# ZMO1352 (Inner membrane protein YbhL) in Zymomonas mobilis

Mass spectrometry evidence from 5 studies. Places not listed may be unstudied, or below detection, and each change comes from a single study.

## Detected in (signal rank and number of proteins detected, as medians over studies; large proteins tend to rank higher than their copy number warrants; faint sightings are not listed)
cultured cells	no. 970 of 1600 (3 studies, 830 to 1100)

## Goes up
cellobiose-adapted growth vs glucose growth — cell pellets of Zymomonas mobilis ZM4 expressing Caulobacter crescentus glycosyl hydrolase GH3 — 2.1x (n=3)
aerobic vs anaerobic growth, rich medium, growth phase — Zymomonas mobilis ZM4 cells grown in rich medium with glucose — 2.3x (n=3)
ammonium-limited shift to N2 fixation (1 h) vs ammonium-replete control at 1 h — anaerobic minimal-medium cultures of Zymomonas mobilis ZM4 grown on glucose — 2.4x (n=2)
6 h vs first sample during ammonium-limited shift to N2 fixation — anaerobic minimal-medium cultures of Zymomonas mobilis ZM4 grown on glucose — 1.8x (n=3)
0.3 M ethanol vs untreated minimal medium — Zymomonas mobilis ZM4 cultures grown anaerobically — 1.7x (n=3)
0.6 M ethanol vs untreated minimal medium — Zymomonas mobilis ZM4 cultures grown anaerobically — 1.7x (n=3)
0.8 M ethanol vs untreated minimal medium — Zymomonas mobilis ZM4 cultures grown anaerobically — 1.6x (n=3)
0.15 M isobutanol vs untreated minimal medium — Zymomonas mobilis ZM4 cultures grown anaerobically — 2.5x (n=4)

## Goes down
50% hydrolysate vs minimal medium — Zymomonas mobilis ZM4 cultures grown anaerobically — 1.8x (n=3)
100% hydrolysate vs minimal medium — Zymomonas mobilis ZM4 cultures grown anaerobically — 1.7x (n=3)